== AKR1B1 (Aldo-keto reductase family 1 member B), Felis catus ==

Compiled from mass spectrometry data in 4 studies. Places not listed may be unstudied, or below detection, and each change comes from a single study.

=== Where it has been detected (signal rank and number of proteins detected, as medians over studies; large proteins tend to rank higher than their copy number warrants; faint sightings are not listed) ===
* adipose tissue	rank 6 of 350 (1 study)
* oocytes	rank 28 of 3200 (1 study)
* skeletal muscle	rank 170 of 2100 (1 study)
* connective tissue	rank 260 of 1800 (1 study)
* renal medulla	rank 400 of 2400 (1 study)
* brain	rank 350 of 1300 (1 study)
* renal cortex	rank 950 of 2600 (1 study)